**ACSL4, Acyl-CoA synthetase long chain family member 4 in Bos taurus**

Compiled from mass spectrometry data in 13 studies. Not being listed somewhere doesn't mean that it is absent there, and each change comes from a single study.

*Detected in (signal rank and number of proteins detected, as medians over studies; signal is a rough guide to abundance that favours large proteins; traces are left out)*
myoblasts	rank 830 of 4800 (1 study)
granulosa cells	rank 900 of 4100 (1 study)
4-6 cell embryo	rank 600 of 1600 (1 study)
kidney	rank 1200 of 5200 (1 study)
MDBK cells	rank 1000 of 3100 (1 study)
MDBK cells (Bos taurus with Caprine alphaherpesvirus 1)	rank 1000 of 3100 (1 study)
oocytes	rank 550 of 840 (1 study)
cumulus cells	rank 890 of 2100 (1 study)
8-12 cell embryo	rank 940 of 1600 (1 study)
blastocyst	rank 1100 of 2200 (2 studies)
embryo	rank 1000 of 1700 (1 study)
corpus luteum	rank 1200 of 1700 (1 study)

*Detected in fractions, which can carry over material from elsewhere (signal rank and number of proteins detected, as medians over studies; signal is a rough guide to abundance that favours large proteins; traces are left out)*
BL20 cells, extracellular vesicles (Bos taurus with Theileria annulata)	rank 36 of 810 (1 study)
uterine fluid, extracellular vesicles	rank 150 of 1200 (1 study)
seminal plasma, extracellular vesicles	rank 320 of 1800 (1 study)

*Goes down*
primary bovine myoblast lines derived from skeletal muscle and expanded in culture; conventional differentiation medium vs undifferentiated myoblasts in myoblast medium: 2.6x (n=2)